Intersectin-1 (Itsn1), Rattus norvegicus

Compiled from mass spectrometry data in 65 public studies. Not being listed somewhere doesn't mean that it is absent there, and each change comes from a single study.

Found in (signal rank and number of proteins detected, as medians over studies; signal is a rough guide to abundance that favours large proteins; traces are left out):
lateral septum  no. 220 of 3800 (1 study)
neurointermediate lobe of pituitary  no. 610 of 7400 (2 studies, 400 to 820)
medial amygdala  no. 740 of 4500 (1 study)
frontal cortex  no. 850 of 5800 (2 studies, 380 to 1300)
medial prefrontal cortex  no. 760 of 4500 (1 study)
hippocampus  no. 900 of 4400 (9 studies, middle half 620 to 1100)
visual cortex  no. 610 of 1900 (1 study)
cortical neurons  no. 850 of 3300 (2 studies, 640 to 1100)
neocortex  no. 890 of 3300 (1 study)
astrocytes  no. 990 of 3700 (1 study)
cerebral cortex  no. 1200 of 3900 (1 study)
spinal cord  no. 1600 of 5500 (4 studies, 970 to 3300)
cardiomyocytes  no. 1500 of 4200 (2 studies, 1200 to 1800)
cerebellum molecular layer  no. 1700 of 5100 (1 study)
nucleus accumbens  no. 1800 of 5900 (2 studies, 740 to 2900)
brain  no. 1500 of 3300 (8 studies, middle half 1300 to 1900)
cerebellar white matter  no. 1800 of 4900 (1 study)
bone marrow mesenchymal stromal cells  no. 2200 of 7300 (1 study)
heart primordium  no. 2300 of 7200 (1 study)
spinal dorsal horn  no. 1100 of 1700 (1 study)
primitive heart tube  no. 2300 of 7100 (1 study)
liver  no. 1700 of 3500 (8 studies, middle half 1400 to 1900)
heart  no. 1900 of 4600 (5 studies, 1100 to 3100)
NR8383 cells  no. 2200 of 6000 (1 study)
left atrium  no. 2300 of 5600 (1 study)
kidney  no. 2800 of 7600 (2 studies, 2100 to 3500)
right atrium  no. 2400 of 5700 (1 study)
spleen  no. 1700 of 2600 (1 study)
INS-1E cells  no. 3400 of 10000 (1 study)
cardiomyocyte-neuron co-culture  no. 1700 of 2500 (1 study)
INS-1 832/13 cells  no. 2000 of 3200 (1 study)
right ventricle  no. 2800 of 5300 (1 study)
INS-1 cells  no. 2700 of 5000 (1 study)
left ventricle  no. 2900 of 5400 (1 study)
trigeminal ganglion  no. 2800 of 4800 (1 study)
heart left ventricle  no. 2700 of 3900 (1 study)
cultured neuronal cells  no. 3700 of 6300 (1 study)
glomerulus  no. 4300 of 6200 (1 study)

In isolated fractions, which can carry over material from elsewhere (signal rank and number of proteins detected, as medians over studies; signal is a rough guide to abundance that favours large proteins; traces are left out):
frontal cortex, synaptosomes  no. 370 of 6700 (1 study)
cultured neurons, membranes  no. 370 of 2300 (1 study)
hippocampus, synaptoneurosomes  no. 480 of 3800 (1 study)
INS-1E cells, nucleus  no. 1400 of 9300 (1 study)

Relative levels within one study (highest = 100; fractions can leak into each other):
fractions of INS-1E cells: nucleus 100, whole 24, membranes 20, cytoplasm 15

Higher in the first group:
membrane-enriched fraction of rat L6 myoblast cell line differentiated into myotubes; 3 days of differentiation vs undifferentiated myoblasts: 1.6-fold (n=3)
membrane-enriched fraction of rat L6 myoblast cell line differentiated into myotubes; 7-day myotubes vs undifferentiated myoblasts: 1.9-fold (n=3)

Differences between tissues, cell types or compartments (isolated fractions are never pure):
Rattus norvegicus brain; synaptic vesicle fraction vs synaptosome fraction: 1.7-fold lower (n=3)
Rattus norvegicus INS-1E cells; cytoplasm vs total lysate: 2-fold lower (n=3)
Rattus norvegicus INS-1E cells; nucleus vs total lysate: 4-fold higher (n=3)
heart tissue of rats; left atrium vs left ventricle: 1.7-fold higher (n=3)
Rattus norvegicus; liver vs brain: 2-fold lower (n=8, technical repeats)

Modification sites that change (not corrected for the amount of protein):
S203 phosphorylation (Q9WVE9): rat cardiac cells in an in vitro model of myocardial hypertrophy and fibrosis; myocardial hypertrophy and fibrosis model vs control: 1.5-fold lower (n=3)
S318 phosphorylation (Q9WVE9): differentiated rat L6 myotubes; aripiprazole vs untreated: 1.8-fold higher (n=4)
S318 phosphorylation (Q9WVE9): differentiated rat L6 myotubes; AICAR and A-769662 vs untreated: 2.8-fold higher (n=3)
S318 phosphorylation (Q9WVE9): differentiated rat L6 myotubes; hyperosmotic stress vs untreated: 10-fold higher (n=3)
S334 phosphorylation (Q9WVE9): differentiated rat L6 myotubes; hyperosmotic stress vs untreated: 1.7-fold lower (n=3)
S970 phosphorylation (Q9WVE9): differentiated rat L6 myotubes; DNP vs untreated: 2.5-fold lower (n=4)
S970 phosphorylation (Q9WVE9): differentiated rat L6 myotubes; hyperosmotic stress vs untreated: 3.2-fold higher (n=3)